## Glycine cleavage system H protein 2 (gcvH2) in Pseudomonas putida

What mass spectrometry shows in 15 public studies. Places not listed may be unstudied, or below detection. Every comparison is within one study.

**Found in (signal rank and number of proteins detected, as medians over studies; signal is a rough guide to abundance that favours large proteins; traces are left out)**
cultured cells | rank 580 of 2000 (15 studies, middle half 430 to 780)

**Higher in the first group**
gacA deletion vs parent strain — engineered Pseudomonas putida KT2440 strain 2162 cells — 1.6-fold (n=4)

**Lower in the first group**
CRISPRi PP_0813+PP_0814+PP_0815 vs control strain — Pseudomonas putida KT2440 CRISPRi strains engineered for isoprenol production — 2.1-fold (n=3)
50 uM PQQ vs DMSO, start-phase culture — Pseudomonas putida KT2440 cells — 1.8-fold (n=4)
acetate-evolved clone vs parental strain, both grown in 100 mM acetate — genome-reduced Pseudomonas putida KT2440 SEM1.4 cells grown on acetate minimal medium — 3.1-fold (n=4)
gacA E197K and fabB L77P double mutant vs parental strain, both grown in 100 mM acetate — genome-reduced Pseudomonas putida KT2440 SEM1.4 cells grown on acetate minimal medium — 3.2-fold (n=4)